## lrrc40 (Leucine-rich repeat-containing protein 40), Danio rerio [Q7SXW3]

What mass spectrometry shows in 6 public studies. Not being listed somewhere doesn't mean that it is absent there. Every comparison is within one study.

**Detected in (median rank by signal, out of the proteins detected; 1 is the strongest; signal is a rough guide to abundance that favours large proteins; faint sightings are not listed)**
• sperm  #1800 of 4700 (1 study)
• liver  #2200 of 5200 (1 study)
• PAC2 cells  #3100 of 6400 (1 study)
• ventricle  #2900 of 5000 (1 study)
• embryo  #3100 of 5700 (2 studies, 2000 to 4300)
• atrium  #3200 of 5300 (1 study)